Title: Homo sapiens NCBP3 Nuclear cap-binding protein subunit 3 [Q53F19] (entries 1 to 278 of 557)

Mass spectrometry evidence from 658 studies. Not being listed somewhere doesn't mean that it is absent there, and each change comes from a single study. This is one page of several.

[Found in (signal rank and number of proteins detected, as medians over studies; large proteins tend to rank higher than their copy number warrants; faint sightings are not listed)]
HCT-15 cells | #640 of 5400 (1 study)
Flp-In T-REx 293 cells | #1100 of 8300 (1 study)
AsPC-1 cells | #990 of 6700 (1 study)
CHME3 cells | #780 of 3800 (1 study)
LS180 cells | #1300 of 11000 (1 study)
fibroblasts (Homo sapiens with Human betaherpesvirus 5) | #1400 of 6900 (1 study)
DAOY cells | #1500 of 7000 (1 study)
B cells | #1300 of 4900 (2 studies, 1200 to 1300)
LNCaP AI cells | #1500 of 6700 (1 study)
T-ALL cells | #1600 of 7500 (1 study)
CD4+CCR6+ T cells | #1300 of 5000 (1 study)
podocytes | #1000 of 2900 (1 study)
CD4+ T cells | #1700 of 7700 (2 studies, 1000 to 2300)
ovarian clear cell carcinoma cells | #1500 of 6100 (1 study)
Ishikawa cells | #1600 of 6800 (1 study)
proximal tubular epithelial cells | #1600 of 6400 (1 study)
HMC3 cells | #1800 of 8100 (2 studies, 1000 to 2700)
Flp-In 293 cells | #1800 of 7700 (1 study)
HLE-B3 cells | #1400 of 4600 (1 study)
iPSC-derived dopaminergic neurons | #2100 of 8800 (1 study)
iPSC-derived neural cells | #2100 of 8300 (1 study)
medulloblastoma tumor | #2100 of 8300 (1 study)
testis | #1800 of 5700 (1 study)
Hs 578T cells | #1800 of 5600 (2 studies, 1600 to 2000)
SNU-C5 cells (Homo sapiens with Escherichia coli) | #2300 of 9100 (1 study)
tumor | #1900 of 6200 (1 study)
KYSE-270 cells | #2200 of 8300 (1 study)
EBC-1 cells | #1700 of 5000 (2 studies, 1200 to 2200)
pancreatic neuroendocrine neoplasm | #2100 of 7000 (1 study)
SW480 cells | #2100 of 6900 (7 studies, 1300 to 3600)
adrenal gland | #2100 of 6900 (2 studies, 580 to 3600)
SNU-C5 cells | #2200 of 8000 (1 study)
HT-1080 cells | #2300 of 8200 (3 studies, 1900 to 2900)
LM2 cells | #2200 of 7400 (1 study)
hESC-derived organoids | #2200 of 7200 (1 study)
pancreatic cancer cells | #2200 of 7000 (2 studies, 1600 to 2800)
N/TERT-1 keratinocytes | #2200 of 6900 (1 study)
BT-549 cells | #2200 of 7000 (3 studies, 1600 to 3100)
RC-K8 cells | #2300 of 7800 (1 study)
stem cell-derived islets | #1800 of 4700 (1 study)
bone marrow plasma cells | #2100 of 5900 (1 study)
NALM-6 cells | #2400 of 8100 (1 study)
A549 cells (Homo sapiens with Simian adenovirus Y25 with Severe acute respiratory syndrome coronavirus 2) | #2200 of 6400 (1 study)
HEK293 Flp-In cells | #2500 of 8400 (1 study)
hematopoietic stem cells | #1600 of 3500 (1 study)
prostate tumor orthograft (Homo sapiens with Mus musculus) | #1500 of 3100 (1 study)
HPAC cells | #2200 of 6100 (1 study)
A375R cells | #2100 of 5600 (1 study)
SaOS-2 cells | #2000 of 5400 (2 studies, 940 to 3100)
LS1034 cells | #2500 of 7900 (1 study)
SK-OV-3 cells | #1700 of 3900 (1 study)
MDA-MB-435 cells | #1300 of 2000 (1 study)
Hep3B2.1-7 cells | #2300 of 6600 (1 study)
SU.86.86 cells | #2600 of 7900 (1 study)
KM12 cells | #2100 of 5500 (2 studies, 2000 to 2300)
SNU-387 cells | #2300 of 6300 (2 studies, 1400 to 3200)
DKFZ-BT66 cells | #2200 of 5700 (1 study)
MD55A3 cells | #2500 of 7700 (1 study)
iPSC-derived cardioids | #2000 of 4600 (1 study)
embryoid bodies | #2500 of 7200 (1 study)
U1 cells (Homo sapiens with Human immunodeficiency virus 1) | #2300 of 6400 (1 study)
OCI-AML2 cells | #2100 of 5200 (2 studies, 1700 to 2500)
MIA PaCa-2 cells | #2300 of 6100 (9 studies, middle half 1900 to 2500)
medulloblastoma | #2600 of 7700 (2 studies, 2100 to 3100)
BeWo b30 cells | #1900 of 4000 (1 study)
AML blasts | #2200 of 5800 (2 studies, 1900 to 2600)
NCI-H1568 cells | #2500 of 7200 (1 study)
SW620 cells | #2400 of 6700 (4 studies, 2200 to 3000)
A549 cells (Homo sapiens with Influenza A virus) | #2500 of 7100 (4 studies, 1900 to 2800)
SH-SY5Y cells | #2600 of 7500 (12 studies, middle half 2000 to 3600)
imBMEP-A cells | #1800 of 3500 (1 study)
kidney organoids | #1900 of 3800 (2 studies, 1500 to 2200)
SEM cells | #2700 of 8100 (1 study)
cancer cell lines | #2500 of 6900 (2 studies, 2500 to 2600)
gastric cancer cell lines | #2700 of 7500 (1 study)
BT-20 cells | #2800 of 8100 (1 study)
CD8+ CAR-T cells | #2400 of 6400 (1 study)
BT-474 cells | #2400 of 5800 (4 studies, 1900 to 3600)
293T cells (Homo sapiens with Severe acute respiratory syndrome coronavirus 2) | #2700 of 7600 (1 study)
U937 cells | #2400 of 5800 (5 studies, 2200 to 2800)
293T cells | #2700 of 7600 (1 study)
HEK293 cells | #2600 of 7000 (33 studies, middle half 2000 to 2800)
Huh7 cells (Homo sapiens with MERS coronavirus) | #2600 of 6900 (1 study)
EA.hy926 cells | #2800 of 7900 (2 studies, 2400 to 3100)
UM-UC-3 cells | #2200 of 5200 (1 study)
RKO cells | #2600 of 7000 (5 studies, 1700 to 3700)
HaCaT cells (Homo sapiens with Human alphaherpesvirus 1) | #2400 of 5800 (1 study)
1411H cells | #1400 of 2100 (1 study)
trophectoderm-like cells | #2900 of 8600 (1 study)
CD34+ hematopoietic stem/progenitor cells | #2600 of 7000 (1 study)
MOLT-4 cells | #2400 of 5600 (2 studies, 1800 to 2900)
fibroblasts | #2700 of 7300 (3 studies, 2300 to 3200)
T-REx-293 cells | #2700 of 7100 (2 studies, 1900 to 3400)
mobilized peripheral blood CD34+ cells | #2900 of 8300 (1 study)
HEK293T cells | #2500 of 6300 (26 studies, middle half 2000 to 2800)
cultured cancer cells | #2900 of 8300 (1 study)
A549-hACE2 cells (Homo sapiens with Severe acute respiratory syndrome coronavirus 2) | #2600 of 6700 (1 study)
AC16 cells | #2600 of 6500 (2 studies)
dermal microvascular endothelial cells | #2700 of 6700 (2 studies, 1900 to 3400)
HCT116 cells | #2600 of 6500 (20 studies, middle half 2300 to 3000)
Merkel cell carcinoma xenograft tumor (Homo sapiens with Mus musculus) | #3400 of 11000 (1 study)
leukemic stem/progenitor cells | #2900 of 7800 (1 study)
1321N1 cells | #3400 of 11000 (1 study)
A549 cells | #2700 of 6900 (21 studies, middle half 2500 to 3200)
EGI-1 cells | #2500 of 5800 (1 study)
brain organoids (Homo sapiens with Oropouche virus) | #2400 of 5200 (1 study)
A549-hACE2 cells | #2700 of 6700 (1 study)
colon cancer cells | #2600 of 6100 (1 study)
MDA-MB-231-LM2 cells | #2500 of 5600 (1 study)
thymus | #1800 of 3100 (1 study)
LGG275 astrocytoma cells | #2400 of 5300 (1 study)
T cells | #2100 of 3900 (4 studies, 1800 to 2200)
RD cells (Homo sapiens with Enterovirus A71) | #1700 of 2600 (1 study)
MM.1S cells | #2700 of 6400 (6 studies, 2500 to 3100)
cerebral organoids | #2800 of 7200 (4 studies, 2500 to 3500)
OCI-Ly1 cells | #3000 of 7900 (1 study)
AML cells | #2600 of 5800 (4 studies, 1800 to 4100)
MCF-7 cells | #2700 of 6500 (18 studies, middle half 2300 to 3000)
astrocytes (Homo sapiens with Human immunodeficiency virus 1 with Severe acute respiratory syndrome coronavirus 2) | #2500 of 5600 (1 study)
HaCaT cells | #2800 of 7100 (4 studies, 1900 to 3400)
osteosarcoma cells | #2900 of 7100 (1 study)
MCF10A cells | #2900 of 7200 (5 studies, 2500 to 4700)
iPSC-derived cardiomyocytes | #3100 of 8500 (2 studies, 2900 to 3400)
HepG2 cells | #2900 of 7200 (15 studies, middle half 2600 to 3500)
choroid plexus organoids | #2700 of 6300 (1 study)
stem cell-derived cerebral organoids | #2500 of 5600 (1 study)
VCaP cells | #2700 of 6300 (2 studies, 2300 to 3100)
LP-1 cells | #3100 of 8100 (1 study)
HFFF-TERT fibroblasts | #2900 of 6900 (2 studies, 2500 to 3200)
DLD-1 cells | #2600 of 5600 (6 studies, 1500 to 3400)
giant cell tumor of bone cells | #2900 of 7000 (1 study)
HSC-6 cells | #2000 of 3200 (1 study)
143B cells | #2300 of 4500 (1 study)
HAP1 cells | #2900 of 7100 (10 studies, middle half 2500 to 3300)
conventional CD4+ T cells | #1900 of 3000 (1 study)
A549 cells (Homo sapiens with Severe acute respiratory syndrome coronavirus 2) | #2700 of 6000 (2 studies, 2600 to 2800)
neurons | #2600 of 5800 (1 study)
peripheral blood mononuclear cells | #2700 of 6100 (4 studies, 1800 to 3100)
HFFF-TERT fibroblasts (Homo sapiens with Vaccinia virus) | #2900 of 6900 (2 studies, 2600 to 3300)
Huh7 cells | #3000 of 7400 (9 studies, middle half 2700 to 3500)
T24 cells | #2700 of 5700 (3 studies, 1200 to 4500)
THP-1 cells | #2800 of 6100 (10 studies, middle half 2500 to 3300)
A2780 cells | #3000 of 7300 (3 studies, 2400 to 3300)
ML-2 cells | #2700 of 5800 (1 study)
prostate cancer cells | #3300 of 8400 (2 studies, 3200 to 3300)
SW1990 cells | #3000 of 7000 (1 study)
THP-1 macrophages (Homo sapiens with Vaccinia virus) | #3000 of 7200 (1 study)
LS174T cells | #2800 of 6000 (1 study)
QBI-293 cells | #3000 of 7000 (1 study)
iPSC-derived cardiac cells | #3000 of 6800 (1 study)
monocytes | #2200 of 3900 (1 study)
retinal pigment epithelium | #3000 of 7100 (1 study)
chronic lymphocytic leukemia cells | #2300 of 4000 (2 studies, 2100 to 2500)
peripheral blood AML blasts | #2700 of 5500 (1 study)
MV4-11 cells | #3000 of 6700 (5 studies, 2000 to 4000)
regulatory T cells | #2000 of 3100 (1 study)
COR-L24 cells | #3400 of 8500 (1 study)
kidney tubular epithelial cells | #3500 of 9200 (1 study)
LNCaP cells | #2900 of 6300 (5 studies, 900 to 4000)
Ewing sarcoma xenograft tumors (Homo sapiens with Mus musculus) | #2700 of 5600 (1 study)
mesenchymal stem cells | #3000 of 6900 (2 studies, 2800 to 3300)
umbilical vein endothelial cells | #2900 of 6200 (2 studies, 2800 to 2900)
Caco-2 cells | #3000 of 6800 (3 studies, 2400 to 3300)
MDA-MB-231 cells | #2700 of 5600 (23 studies, middle half 2200 to 3300)
NCI-H2030 cells | #2900 of 6200 (1 study)
GP2d cells | #2900 of 6200 (1 study)
double-positive cells | #2800 of 5800 (1 study)
bone marrow mesenchymal stem cells | #3100 of 7100 (1 study)
U2OS cells | #3100 of 7000 (10 studies, middle half 2800 to 3700)
BLM cells | #3200 of 7700 (1 study)
K562 cells | #3100 of 7000 (15 studies, middle half 2800 to 3400)
neural progenitor cells | #3100 of 7300 (3 studies, 2600 to 3200)
SIG-M5 cells | #2800 of 5800 (1 study)
Huh7 cells (Homo sapiens with Severe acute respiratory syndrome coronavirus 2) | #2800 of 5900 (2 studies, 2700 to 3000)
astrocytes (Homo sapiens with Severe acute respiratory syndrome coronavirus 2) | #2800 of 5600 (1 study)
embryonic stem cells | #3100 of 7200 (5 studies, 1900 to 4300)
MDA-MB-468 cells | #2900 of 6200 (4 studies, 1600 to 3300)
SK-BR-3 cells | #2800 of 5700 (2 studies, 2600 to 3000)
BJ-5ta cells | #3000 of 6400 (1 study)
SQ20B cells | #2100 of 3200 (1 study)
peripheral blood leukemia cells | #2800 of 5600 (3 studies, 2600 to 2800)
HEL cells | #2800 of 5500 (1 study)
lung adenocarcinoma cells | #3100 of 7100 (2 studies, 2600 to 3700)
OECM-1 cells | #3000 of 6700 (1 study)
DU145 cells | #2900 of 6200 (2 studies, 2800 to 3100)
fibroblasts (Homo sapiens with Murine respirovirus) | #3200 of 7300 (1 study)
A375 cells | #3000 of 6400 (8 studies, middle half 2400 to 3200)
intermediate monocytes | #2400 of 4100 (1 study)
NB4 cells | #2900 of 6000 (1 study)
A549-ACE2 cells (Homo sapiens with Severe acute respiratory syndrome coronavirus 2) | #2700 of 5200 (3 studies, 1600 to 2900)
SNU-423 cells | #3000 of 6600 (1 study)
IMR-90 cells | #3200 of 7500 (1 study)
Jurkat cells | #3000 of 6500 (13 studies, middle half 2600 to 3200)
Burkitt lymphoma tumor | #2600 of 4900 (1 study)
A431 cells | #3400 of 8000 (2 studies, 2200 to 4600)
A549-ACE2 cells | #2700 of 5100 (3 studies, 1700 to 2700)
AC16 cells (Homo sapiens with Severe acute respiratory syndrome coronavirus 2) | #2500 of 4400 (1 study)
HEL92.1.7 cells | #2900 of 5800 (1 study)
skin tumor | #3000 of 6500 (1 study)
OCI-AML3 cells | #2500 of 4300 (3 studies, 2100 to 2700)
SCC13 cells | #2500 of 4400 (1 study)
neural stem cells | #3500 of 8400 (2 studies, 2700 to 4300)
Panc-1 cells | #3100 of 6600 (5 studies, 600 to 3500)
mammary xenograft tumor (Homo sapiens with Mus musculus) | #3400 of 8100 (1 study)
NLF cells | #2300 of 3600 (1 study)
A1847 cells | #2500 of 4400 (1 study)
CCRF-CEM cells | #2300 of 3600 (1 study)
SW480 and SW620 cells | #2300 of 3700 (1 study)
LOUCY cells | #2300 of 3600 (1 study)
iPSC-derived retinal pigment epithelium | #3300 of 7600 (1 study)
iPSC-derived neuronal cells | #3400 of 7600 (1 study)
MelJuSo cells | #3200 of 6700 (1 study)
TT cells | #3500 of 8100 (1 study)
RS4;11 cells | #2900 of 5800 (1 study)
mesangial cells | #3200 of 6800 (1 study)
KBM-7 cells | #3400 of 7500 (1 study)
SK-N-BE(2) cells (Homo sapiens with Human alphaherpesvirus 3) | #2900 of 5600 (1 study)
breast | #3000 of 5900 (1 study)
A549 cells (Homo sapiens with Influenza B virus) | #2800 of 5300 (1 study)
endothelial colony forming cells | #3500 of 8300 (1 study)
exocrine pancreas | #3000 of 5800 (2 studies, 1900 to 4000)
tumor pericytes | #2900 of 5600 (1 study)
MOLM-13 cells | #3400 of 7600 (2 studies, 2900 to 3800)
KMS-34 cells | #2700 of 4700 (1 study)
induced neurons | #3200 of 6700 (4 studies, 2100 to 3700)
HK-2 cells | #2600 of 4600 (2 studies, 2500 to 2800)
LPS141 cells | #3200 of 6600 (1 study)
KM12C cells | #3200 of 6800 (1 study)
JJN-3 cells | #3600 of 8400 (1 study)
TEX cells | #3200 of 6800 (1 study)
SW1463 cells | #3600 of 8600 (1 study)
iPSC-derived neurons | #3300 of 6900 (5 studies, 2800 to 3800)
OV231 cells | #3400 of 7200 (1 study)
KARPAS-45 cells | #2300 of 3400 (1 study)
1BR3-hTERT cells | #3400 of 7400 (1 study)
RERF-LC-KJ cells | #2300 of 3300 (1 study)
brain microvascular endothelial cells | #3200 of 6500 (2 studies, 3000 to 3400)
CD34+ bone marrow cells | #2500 of 4100 (1 study)
HFFF2 cells (Homo sapiens with Human betaherpesvirus 5) | #3300 of 6800 (1 study)
22Rv1 cells | #3000 of 5600 (6 studies, 1900 to 4100)
Kasumi-1 cells | #2900 of 5200 (2 studies, 2500 to 3300)
SK-MEL-28 cells | #4100 of 11000 (1 study)
P12-ICHIKAWA cells | #2300 of 3300 (1 study)
astrocytes | #3000 of 5600 (1 study)
KM12L4a cells | #3000 of 5600 (1 study)
EOL-1 cells | #3100 of 5900 (1 study)
NB1 cells | #3700 of 8300 (2 studies, 3300 to 4100)
PC-3 cells | #3500 of 7500 (4 studies, 3200 to 4600)
colon organoids | #3500 of 7500 (1 study)
OVCAR-8 cells | #3200 of 6300 (2 studies, 2800 to 3600)
Mono-Mac-6 cells | #3100 of 6000 (1 study)
OPM-2 cells | #3600 of 8100 (1 study)
KM12SM cells | #3300 of 6700 (1 study)
cortical organoids | #2800 of 4800 (1 study)
iPSC-derived endothelial cells | #3300 of 6700 (1 study)
HFFF-TERT fibroblasts (Homo sapiens with Human betaherpesvirus 5) | #3400 of 7000 (2 studies, 2500 to 4400)
NCI-H1975 cells | #3700 of 7900 (1 study)
HT-29 cells | #3700 of 8300 (4 studies, 2000 to 4700)
PL-21 cells | #3100 of 5700 (1 study)
SK-MEL-2 cells | #3300 of 6600 (1 study)
U251 cells | #3000 of 5400 (3 studies, 2400 to 3500)
Caco-2 cells (Homo sapiens with Severe acute respiratory syndrome coronavirus 2) | #3000 of 5200 (3 studies, 2800 to 3300)
HFFF2 cells | #3400 of 6700 (1 study)
HUVEC-CS cells | #3200 of 5900 (1 study)
skin | #3000 of 5300 (2 studies, 2400 to 3600)
THP-1 macrophages | #3100 of 5600 (4 studies, 980 to 3700)
articular chondrocytes | #3500 of 7200 (1 study)
T47D cells | #3100 of 5700 (4 studies, 2100 to 3500)
induced pluripotent stem cells | #3700 of 7800 (11 studies, middle half 3100 to 4000)
breast tumor | #2900 of 4900 (3 studies, 2100 to 3000)
glioma stem cells | #3800 of 8500 (2 studies, 3700 to 3900)
ARPE-19 cells | #3800 of 8300 (1 study)
vertebra | #3200 of 5700 (1 study)
U-87 MG cells | #3700 of 7900 (2 studies, 3500 to 3900)
Calu-3 cells | #3600 of 7400 (2 studies, 3100 to 4200)
low-grade serous ovarian carcinoma cell lines | #3100 of 5500 (1 study)
HL-60 cells | #3200 of 5700 (3 studies, 3200 to 3600)
pluripotent stem cells | #3200 of 5600 (1 study)